Serum sphingomyelins and ceramides in human sepsis-induced direct ARDS compared with healthy adults

Adults with acute respiratory distress syndrome arising directly from pneumonia-induced sepsis gave serum within 48 hours of intensive care admission. It was compared with serum from healthy people attending a health screening centre. Sphingomyelins and ceramides were measured by targeted LC-MS/MS.

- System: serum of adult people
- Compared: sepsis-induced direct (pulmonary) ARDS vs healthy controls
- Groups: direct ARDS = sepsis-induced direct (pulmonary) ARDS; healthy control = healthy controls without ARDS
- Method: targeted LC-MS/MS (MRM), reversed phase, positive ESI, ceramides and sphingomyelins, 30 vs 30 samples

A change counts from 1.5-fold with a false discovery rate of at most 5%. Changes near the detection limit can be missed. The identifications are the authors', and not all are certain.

Of 12 compounds compared, 1 was higher and 3 lower in “direct ARDS” than in “healthy control”.

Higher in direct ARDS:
Cer 18:1;O2/18:0: 1.6-fold, 25/30 agree, q=0.005.

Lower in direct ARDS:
SM 18:1;O2/24:0: 2.3-fold, 30/30 agree, q=2e-10; Cer 18:1;O2/24:0: 2.1-fold, 26/30 agree, q=2e-06; SM 18:1;O2/18:1: 1.8-fold, 26/30 agree, q=1e-05.

Cer 18:1;O2/18:0 is 1.6-fold higher in patients. The very-long-chain species SM 18:1;O2/24:0 and Cer 18:1;O2/24:0 are about two-fold lower. The healthy control group means sepsis and ARDS effects cannot be separated.